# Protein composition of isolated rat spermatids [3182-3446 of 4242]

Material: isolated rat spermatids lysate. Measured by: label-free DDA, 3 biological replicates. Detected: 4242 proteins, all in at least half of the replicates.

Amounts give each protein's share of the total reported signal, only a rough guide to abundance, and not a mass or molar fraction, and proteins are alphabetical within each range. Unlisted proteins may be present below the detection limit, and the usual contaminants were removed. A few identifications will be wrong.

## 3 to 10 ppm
Abl2 (Tyrosine-protein kinase)
Acadsb (Short/branched chain-specific acyl-CoA dehydrogenase, mitochondrial)
Actbl2 (Actin, beta-like 2)
Add3 (Gamma-adducin)
Adgrl2 (Adhesion G protein-coupled receptor L2)
Afg3l1 (Afg3l1 protein)
Ago2 (Protein argonaute-2)
Akap8l (A-kinase-anchoring protein 8-like)
Akr1c9 (3-alpha-hydroxysteroid dehydrogenase)
Akt1 (RAC-alpha serine/threonine-protein kinase)
Amph (Amphiphysin)
Anapc2 (Anapc2 protein)
Angel2 (Angel homolog 2)
Ankrd42 (Ankyrin repeat domain 42)
Anks1a (Ankyrin repeat and sterile alpha motif domain-containing 1A)
Anln (Anillin, actin-binding protein)
Anpep (Aminopeptidase)
Apool (MICOS complex subunit)
Aqr (Aqr protein)
Arfip1 (ADP-ribosylation factor interacting protein 1, isoform CRA_b)
Arhgap26 (Rho GTPase-activating protein 26)
Arid1a (AT-rich interaction domain 1A)
Arpc5l (Actin-related protein 2/3 complex subunit 5-like protein)
Atxn2 (Ataxin 2)
Baz1b (Bromodomain adjacent to zinc finger domain protein 1B)
Baz2a (Bromodomain adjacent to zinc finger domain, 2A)
Bckdha (Branched chain ketoacid dehydrogenase E1, alpha polypeptide)
Bptf (Bromodomain PHD finger transcription factor)
Brat1 (BRCA1-associated ATM activator 1)
C1qbp (Complement component 1 Q subcomponent-binding protein, mitochondrial)
Camsap3 (Calmodulin-regulated spectrin-associated protein family, member 3)
Caps2 (Calcyphosine 2)
Card19 (Caspase recruitment domain family, member 19)
Catspere (Catsper channel auxiliary subunit epsilon)
Cdc42 (Cell division control protein 42 homolog)
Cdk12 (Cyclin-dependent kinase 12)
Cdk13 (Cyclin-dependent kinase 13)
Cisd2 (CDGSH iron sulfur domain 2)
Ckap2 (Cytoskeleton-associated protein 2)
Ckap2l (Cytoskeleton-associated protein 2-like)
Clcn2 (Chloride channel protein 2)
Cnot3 (CCR4-NOT transcription complex, subunit 3)
Col12a1 (Collagen alpha-1(XII) chain)
Col5a1 (Collagen alpha-1(V) chain)
Colgalt1 (Collagen beta(1-O)galactosyltransferase 1)
Commd9 (COMM domain containing 9)
Cox7a2l (Cox7a2l protein)
Crnkl1 (Crooked neck-like protein 1)
Crtap (Cartilage-associated protein)
Cstf2 (Cleavage stimulation factor subunit 2)
Cstf3 (Cleavage stimulation factor subunit 3)
Ctnna2 (Catenin alpha 2)
Decr1 (2,4-dienoyl-CoA reductase [(3E)-enoyl-CoA-producing], mitochondrial)
Denr (Density-regulated protein)
Dhrs7b (Dehydrogenase/reductase SDR family member 7B)
Dhx16 (DEAD/H (Asp-Glu-Ala-Asp/His) box polypeptide 16)
Dhx29 (ATP-dependent RNA helicase DHX29)
Dhx38 (DEAH-box helicase 38)
Dicer1 (Dicer 1 ribonuclease III)
Dis3l2 (DIS3-like exonuclease 2)
Dmxl2 (Dmx-like 2)
Dnaja3 (DnaJ heat shock protein family (Hsp40) member A3)
Dnmt1 (DNA (cytosine-5)-methyltransferase)
Drg1 (Developmentally regulated GTP binding protein 1)
Dxo (Decapping and exoribonuclease protein)
Ehd3 (EH domain-containing protein 3)
Engase (Endo-beta-N-acetylglucosaminidase)
Enpp5 (Ectonucleotide pyrophosphatase/phosphodiesterase family member 5)
Ercc3 (General transcription and DNA repair factor IIH helicase/translocase subunit XPB)
Exoc3 (Exocyst complex component 3)
Ezr (Ezrin)
Fabp4 (Fatty acid-binding protein, adipocyte)
Fam120a (Family with sequence similarity 120A)
Fam234a (Protein FAM234A)
Fam3c (Protein FAM3C)
Fbll1 (Fibrillarin-like 1)
Fbxl19 (F-box and leucine-rich repeat protein 19)
Fen1 (Flap endonuclease 1)
Fkbp15 (Peptidylprolyl isomerase)
Flot2 (Flotillin 2, isoform CRA_d)
Fn3krp (Fructosamine-3-kinase-related protein)
Fscn1 (Fascin)
Fxn (Frataxin, mitochondrial)
Gak (Cyclin-G-associated kinase)
Galns (N-acetylgalactosamine-6-sulfatase)
Galnt12 (Polypeptide N-acetylgalactosaminyltransferase)
Gba (Glucosylceramidase)
Glipr2 (GLI pathogenesis-related 2)
Glmn (FKBP-associated protein, isoform CRA_a)
Glna2 (Globin a2)
Glyr1 (Cytokine-like nuclear factor N-PAC)
Gm1141 (PAS domain containing repressor 1)
Gmfg (Glia maturation factor gamma)
Gna11 (Guanine nucleotide binding protein, alpha 11)
Gpx1 (Glutathione peroxidase 1)
Gstz1 (Maleylacetoacetate isomerase)
Gtf2h4 (General transcription factor IIH subunit 4)
Gtf3c4 (General transcription factor IIIC subunit 4)
Gtsf1 (Gametocyte specific factor 1)
Hat1 (Histone acetyltransferase type B catalytic subunit)
Haus6 (HAUS augmin like complex subunit 6)
Hax1 (HS1 binding protein variant VIII)
Hccs (Cytochrome c heme lyase)
Heatr1 (HEAT repeat-containing 1)
Hectd3 (HECT domain E3 ubiquitin protein ligase 3)
Hmgn5 (High mobility group nucleosome-binding domain-containing protein 5)
Hook3
Hpf1 (Histone PARylation factor 1)
Hspa1a (Heat shock 70 kDa protein 1A)
Hypk (Huntingtin-interacting protein K)
Ifitm2 (Interferon induced transmembrane protein 2)
Ift80 (Intraflagellar transport protein 80 homolog)
Igf2bp1 (Insulin-like growth factor 2 mRNA-binding protein 1)
Igtp (Interferon gamma-induced GTPase)
Ilk (Scaffold protein ILK)
Iqgap2 (IQ motif-containing GTPase-activating protein 2)
Isoc2b (Isochorismatase domain containing 2b)
Itga7 (Integrin alpha-7)
Kdelc1 (KDEL (Lys-Asp-Glu-Leu) containing 1, isoform CRA_a)
Kif21a (Kinesin family member 21A)
Klc1 (Kinesin light chain 1)
Klc3 (Kinesin light chain 3)
Kmt2d (Lysine methyltransferase 2D)
Kpna3 (Importin subunit alpha)
Kpna4 (Importin subunit alpha)
Krt8 (Keratin, type II cytoskeletal 8)
Ldb3 (LIM domain-binding 3)
Liat1 (Ligand of ATE1)
Lima1 (LIM domain and actin-binding protein 1)
Lmf2 (Lipase maturation factor 2)
LOC100359687 (Mitochondrial ribosomal protein L1-like)
LOC498675 (Similar to human chromosome 3 open reading frame 62)
Lrrfip1 (Leucine-rich repeat flightless-interacting protein 1)
Lsm4 (LSM4 homolog, U6 small nuclear RNA and mRNA degradation-associated)
Lyrm4 (LYR motif containing 4)
M0R9W5 (Uncharacterized protein)
Map6 (Microtubule-associated protein 6)
Mastl (Microtubule-associated serine/threonine kinase-like)
Med23 (Mediator of RNA polymerase II transcription subunit 23)
Med26 (Mediator complex subunit 26)
Mlkl (Mixed lineage kinase domain-like pseudokinase)
Mnat1 (MNAT CDK-activating kinase assembly factor 1)
Mob2 (MOB kinase activator 2)
Morf4l2 (Mortality factor 4-like protein 2)
Mov10 (Mov10 RISC complex RNA helicase)
Mrpl45 (Mitochondrial ribosomal protein L45)
Mrps2 (Mitochondrial ribosomal protein S2)
Mrps27 (Mitochondrial ribosomal protein S27)
Mrps31 (Small ribosomal subunit protein mS31)
Mrps9 (Mitochondrial ribosomal protein S9)
Mtch1 (Mitochondrial carrier 1)
Mtpn (Myotrophin)
Mum1 (PWWP domain-containing protein MUM1)
Myadm (Myeloid-associated differentiation marker)
Mylk (Myosin light chain kinase)
Naa30 (N(alpha)-acetyltransferase 30, NatC catalytic subunit)
Naglu (N-acetyl-alpha-glucosaminidase)
Ninj1 (Ninjurin-1)
Nolc1 (Nucleolar and coiled-body phosphoprotein 1)
Nrbp1 (Nuclear receptor binding protein)
Nucks1 (Nuclear ubiquitous casein and cyclin-dependent kinase substrate 1)
Numa1 (Nuclear mitotic apparatus protein 1)
Nup160 (Nucleoporin 160)
Nup88 (Nuclear pore complex protein Nup88)
Pabpc4 (Polyadenylate-binding protein)
Parp9 (Parp9 protein)
Pbrm1 (Polybromo 1)
Pcid2 (RGD1307041 protein)
Pcyt1a (Choline-phosphate cytidylyltransferase A)
Pex11b (Peroxisomal biogenesis factor 11 beta)
Pex11g (Peroxisomal biogenesis factor 11 gamma)
Pgghg (RCG48466, isoform CRA_a)
Pgrmc1 (Membrane-associated progesterone receptor component 1)
Pkp2 (Plakophilin-2)
Plekho2 (Pleckstrin homology domain-containing O2)
Plod2 (Procollagen-lysine,2-oxoglutarate 5-dioxygenase 2)
Pogz (Pogo transposable element with ZNF domain)
Pole3 (DNA polymerase epsilon subunit 3)
Ppig (Peptidyl-prolyl cis-trans isomerase G)
Ppp1r14a (Protein phosphatase 1 regulatory subunit 14A)
Ppp2r5c (Protein phosphatase 2, regulatory subunit B', gamma)
Prpf39 (Pre-mRNA-processing factor 39)
Prpf4b (Serine/threonine-protein kinase PRP4 homolog)
Prss46 (Serine protease 46)
Psmc3 (26S proteasome regulatory subunit 6A)
Ptges2 (Prostaglandin E synthase 2)
Ptgis (Prostacyclin synthase)
Ptpn11 (Tyrosine-protein phosphatase non-receptor type 11)
Q5RJT0 (Ashwin)
Rab23 (RAB23, member RAS oncogene family)
Rab2b (RAB2B, member RAS oncogene family)
Rbbp9 (Serine hydrolase RBBP9)
Rbm42 (RNA-binding protein 42)
Rbm45 (Developmentally regulated RNA-binding protein 1)
Rbm46 (RNA-binding motif protein 46)
Rcn1 (Reticulocalbin 1)
Rcn2 (Reticulocalbin-2)
Rer1 (Protein RER1)
RGD1309049
RGD1559904 (Similar to mKIAA1429 protein)
Rnf126 (Ring finger protein 126)
Rnf17 (Ring finger protein 17)
Rnh1 (Ribonuclease inhibitor)
Rpa2 (Replication protein A 32 kDa subunit)
Rsf1 (Remodeling and spacing factor 1)
Rufy1 (RUN and FYVE domain-containing 1)
Sco1 (Sco1 protein)
Sdhaf1 (Succinate dehydrogenase assembly factor 1, mitochondrial)
Sec16a (SEC16 homolog A, endoplasmic reticulum export factor)
Selenos (Ratsg2, isoform CRA_b)
Setd1a (SET domain-containing 1A)
Sipa1l3 (Signal-induced proliferation-associated 1 like 3)
Sirt3 (Sirtuin (Silent mating type information regulation 2 homolog) 3 (S. cerevisiae))
Skiv2l2 (Ski2-like RNA helicase 2)
Slc25a13 (Electrogenic aspartate/glutamate antiporter SLC25A13, mitochondrial)
Slc4a2 (Anion exchange protein 2)
Slc9a1 (Sodium/hydrogen exchanger 1)
Smpd1 (Sphingomyelin phosphodiesterase)
Snrpc (U1 small nuclear ribonucleoprotein C)
Snrpf (Small nuclear ribonucleoprotein F)
Sorbs2 (Sorbin and SH3 domain-containing protein 2)
Sorbs3 (Sorbin and SH3 domain containing 3)
Spata31d1d (SPATA31 subfamily D member 1)
Spats1 (Spermatogenesis-associated serine-rich protein 1)
Sprtn (SprT-like domain-containing protein Spartan)
Ssbp1 (Single-stranded DNA binding protein 1, isoform CRA_b)
Stag1 (Stromal antigen 1)
Stam (Signal transducing adaptor molecule)
Stk3 (Serine/threonine kinase 3 (STE20 homolog, yeast))
Stk38 (Serine/threonine kinase 38)
Stt3b (RCG25591, isoform CRA_a)
Svil (Supervillin)
Swap70 (SWAP complex protein (Predicted), isoform CRA_b)
Tacc1 (Transforming, acidic coiled-coil-containing protein 1)
Taf5 (TAF5 RNA polymerase II, TATA box binding protein (TBP)-associated factor (Predicted))
Taok3 (Serine/threonine-protein kinase TAO3)
Tarsl2 (Threonyl-tRNA synthetase-like 2)
Tcf20 (Transcription factor 20)
Tdrd3 (Tudor domain-containing protein 3)
Tesmin (Tesmin)
Tex10 (Testis expressed gene 10 (Predicted))
Tex30 (Putative uncharacterized protein RGD1309095_predicted)
Tfip11 (Tuftelin-interacting protein 11)
Tgfb2 (Transforming growth factor beta-2)
Thap11 (THAP domain containing 11 (Predicted))
Thoc3 (THO complex 3)
Timm10b (Mitochondrial import inner membrane translocase subunit Tim10 B)
Tln2 (Talin 2)
Tmsb10 (Thymosin beta-10)
Tprkb (EKC/KEOPS complex subunit Tprkb)
Tsr1 (RCG34104, isoform CRA_a)
Txndc17 (Thioredoxin domain containing 17)
Tyms (Thymidylate synthase)
Uap1 (UDP-N-acetylglucosamine pyrophosphorylase 1)
Ubap2l (RCG62582, isoform CRA_b)
Unc45a (Protein unc-45 homolog A)
Urb2 (URB2 ribosome biogenesis 2 homolog (S. cerevisiae))
Vrk1 (Vaccinia related kinase 1)
Wdfy3 (WD repeat and FYVE domain-containing 3)
Wdr61 (WD repeat-containing protein 61)
Yeats4 (YEATS domain containing 4 (Predicted), isoform CRA_b)
Zc2hc1a (Zinc finger, C2HC-type-containing 1A)
Zc3h7b (Zinc finger CCCH-type-containing 7B)
Zc3hc1 (Zinc finger, C3HC-type-containing 1)
Znf22 (Zinc finger protein 22)